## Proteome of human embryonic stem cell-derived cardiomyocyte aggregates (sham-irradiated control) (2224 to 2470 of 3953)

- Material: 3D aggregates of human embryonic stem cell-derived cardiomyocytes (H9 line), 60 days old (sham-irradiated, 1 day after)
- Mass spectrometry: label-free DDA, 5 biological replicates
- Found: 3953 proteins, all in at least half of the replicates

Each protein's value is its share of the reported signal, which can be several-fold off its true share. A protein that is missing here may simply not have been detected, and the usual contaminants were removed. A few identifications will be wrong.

rank	symbol	abundance (ppm)	seen in
2224	PROCR	32	5/5
2225	NFKB2	32	5/5
2226	SNRPG	32	5/5
2227	TNNI3	32	5/5
2228	CYP51A1	32	5/5
2229	BCHE	31	5/5
2230	CDIPT	31	5/5
2231	LSM14A	31	5/5
2232	STXBP3	31	5/5
2233	DHX29	31	5/5
2234	PEX11B	31	5/5
2235	MAGT1	31	5/5
2236	DCAKD	31	5/5
2237	USP28	31	5/5
2238	PLP2	31	5/5
2239	MLIP	31	4/5
2240	MRPS9	31	5/5
2241	EXOC2	31	5/5
2242	MYADM	31	5/5
2243	ARF6	31	5/5
2244	PELP1	31	5/5
2245	NXF1	31	5/5
2246	PEX5	31	5/5
2247	GGCX	31	5/5
2248	AP3S1	31	5/5
2249	EIF2B4	31	5/5
2250	STAT5B	30	5/5
2251	SIRPA	30	5/5
2252	ACTR1B	30	5/5
2253	PPP1CC	30	5/5
2254	ITGB3	30	5/5
2255	MAPDA	30	5/5
2256	ARHGEF7	30	5/5
2257	CSTF3	30	5/5
2258	PREB	30	5/5
2259	PBDC1	30	5/5
2260	EPHX2	30	5/5
2261	SUPT5H	30	5/5
2262	SDF4	30	4/5
2263	ATP6V0D1	30	5/5
2264	CLTB	30	5/5
2265	IGBP1	30	5/5
2266	PHPT1	30	5/5
2267	L3HYPDH	30	5/5
2268	DUT	30	5/5
2269	NDUFA8	30	4/5
2270	TIMM50	30	5/5
2271	TOM1L2	30	5/5
2272	DRG2	30	5/5
2273	RAB34	30	5/5
2274	HARS2	30	5/5
2275	SNX12	30	5/5
2276	ITPA	30	5/5
2277	GCDH	30	5/5
2278	PPP1CA	30	5/5
2279	QTRT1	30	5/5
2280	L2HGDH	30	5/5
2281	SFRP2	30	5/5
2282	IDI1	30	5/5
2283	DLG1	30	5/5
2284	PHLDB1	30	5/5
2285	NAT10	29	5/5
2286	LZTFL1	29	5/5
2287	TTYH3	29	5/5
2288	MRPS27	29	5/5
2289	DCTN5	29	5/5
2290	RBM12B	29	5/5
2291	UBXN4	29	5/5
2292	FIP1L1	29	5/5
2293	WBP11	29	5/5
2294	HERC4	29	5/5
2295	VPS26B	29	5/5
2296	OPTN	29	5/5
2297	COX7A2L	29	5/5
2298	FNDC3A	29	5/5
2299	MAP2K6	29	5/5
2300	ARL2BP	29	5/5
2301	FMR1	29	5/5
2302	TXNDC12	29	5/5
2303	GNG2	29	5/5
2304	CALB1	29	5/5
2305	PTBP2	29	5/5
2306	ATE1	29	5/5
2307	PTK2	29	5/5
2308	GLIPR2	29	5/5
2309	HSPA1L	29	5/5
2310	ABHD11	29	5/5
2311	PEPD	29	5/5
2312	TUBB2A	29	5/5
2313	HINT3	29	5/5
2314	PECAM1	29	5/5
2315	CXADR	29	5/5
2316	KIF13A	29	5/5
2317	PHKG2	28	5/5
2318	HEPH	28	5/5
2319	CLGN	28	5/5
2320	GSK3B	28	5/5
2321	EXOC3	28	5/5
2322	SEH1L	28	5/5
2323	STAT6	28	5/5
2324	CPSF1	28	5/5
2325	BCS1L	28	5/5
2326	CRYZL1	28	5/5
2327	SIAE	28	4/5
2328	NADK2	28	5/5
2329	ACOX1	28	5/5
2330	RWDD1	28	5/5
2331	DHRS7	28	5/5
2332	ARMC1	28	5/5
2333	GALNT2	28	5/5
2334	TMEM167A	28	5/5
2335	VPS28	28	5/5
2336	RHOG	28	5/5
2337	UBXN1	28	5/5
2338	ECHDC1	28	5/5
2339	ATP2B1	28	5/5
2340	ACY1	28	5/5
2341	HTRA2	28	5/5
2342	AAAS	27	5/5
2343	INPP4B	27	5/5
2344	DDT	27	5/5
2345	TMED1	27	5/5
2346	DYNLRB1	27	5/5
2347	GPC6	27	5/5
2348	ALAD	27	5/5
2349	IRF2BPL	27	5/5
2350	CCDC47	27	5/5
2351	FBP1	27	5/5
2352	YAP1	27	5/5
2353	WASL	27	5/5
2354	RANBP6	27	5/5
2355	NCS1	27	5/5
2356	CD248	27	5/5
2357	LSAMP	27	5/5
2358	SAP18	27	4/5
2359	TOMM34	27	5/5
2360	LARP1	27	5/5
2361	DTNA	27	5/5
2362	MPDU1	27	5/5
2363	C11orf68	27	5/5
2364	EDF1	27	5/5
2365	LRRC40	27	5/5
2366	SNAP91	27	5/5
2367	CNPY2	27	4/5
2368	MYO6	27	5/5
2369	CLPP	27	5/5
2370	GUK1	27	5/5
2371	RAP1B	27	5/5
2372	WDR5	27	5/5
2373	LRBA	26	5/5
2374	SNX18	26	5/5
2375	ABR	26	5/5
2376	MAN2C1	26	5/5
2377	NBAS	26	5/5
2378	DHX36	26	5/5
2379	ESYT2	26	5/5
2380	ZCCHC3	26	5/5
2381	HEBP2	26	5/5
2382	DDX18	26	5/5
2383	RRP12	26	5/5
2384	SYNPO	26	5/5
2385	PFDN2	26	4/5
2386	SOD3	26	5/5
2387	SNRPF	26	4/5
2388	NDUFB6	26	5/5
2389	POTEF	26	4/5
2390	SMARCC1	26	5/5
2391	GM2A	26	5/5
2392	CTSZ	26	5/5
2393	TRIP6	26	5/5
2394	TNS1	26	5/5
2395	BROX	26	5/5
2396	PIN1	26	5/5
2397	CLNS1A	26	5/5
2398	SYNGR1	26	5/5
2399	PI4KA	26	5/5
2400	DHRS1	26	5/5
2401	TPD52L1	26	5/5
2402	DHCR24	26	5/5
2403	MOB4	25	5/5
2404	MTPN	25	4/5
2405	TATDN1	25	5/5
2406	SMARCA1	25	5/5
2407	PPIC	25	5/5
2408	CFB	25	5/5
2409	EXOSC7	25	5/5
2410	NDUFC2	25	5/5
2411	AKAP8L	25	5/5
2412	GUCY1A1	25	5/5
2413	BCAP29	25	5/5
2414	FAM136A	25	5/5
2415	VPS4B	25	5/5
2416	CASQ2	25	5/5
2417	PRKCI	25	5/5
2418	YLPM1	25	5/5
2419	RARRES2	25	5/5
2420	NDUFA3	25	5/5
2421	ATL3	25	5/5
2422	ARHGEF1	25	5/5
2423	ATP6V1E1	25	5/5
2424	PEG10	25	5/5
2425	UBE4A	25	5/5
2426	EXOC6B	25	5/5
2427	VRK1	25	5/5
2428	FHIT	25	5/5
2429	MSLN	25	5/5
2430	SSC5D	25	4/5
2431	HECTD1	25	5/5
2432	TMEM126A	25	5/5
2433	PRKAA2	25	5/5
2434	MYO3A	25	5/5
2435	CRYGS	25	5/5
2436	GTF2F2	24	5/5
2437	HSD17B8	24	5/5
2438	SMARCE1	24	5/5
2439	PLEKHA6	24	5/5
2440	LMOD2	24	5/5
2441	UFD1	24	5/5
2442	MAPRE2	24	5/5
2443	CRYBA4	24	5/5
2444	TRAM1	24	5/5
2445	ANPEP	24	5/5
2446	MSI2	24	5/5
2447	IPO4	24	5/5
2448	CTSA	24	5/5
2449	PIP4K2B	24	5/5
2450	GRSF1	24	5/5
2451	PLCG1	24	5/5
2452	TRMT112	24	5/5
2453	PAM	24	5/5
2454	VAMP3	24	5/5
2455	EIF1B	24	4/5
2456	BABAM2	24	5/5
2457	ARL6IP1	24	5/5
2458	NUP85	24	5/5
2459	MYO1D	24	5/5
2460	MAPRE3	24	5/5
2461	GMPR2	24	5/5
2462	PBXIP1	24	5/5
2463	SPATS2L	24	5/5
2464	S100A10	24	5/5
2465	PPP2CA	24	5/5
2466	RHOT2	24	5/5
2467	TYMP	24	5/5
2468	UBE2H	24	5/5
2469	PPIH	24	5/5
2470	DNAJC11	24	5/5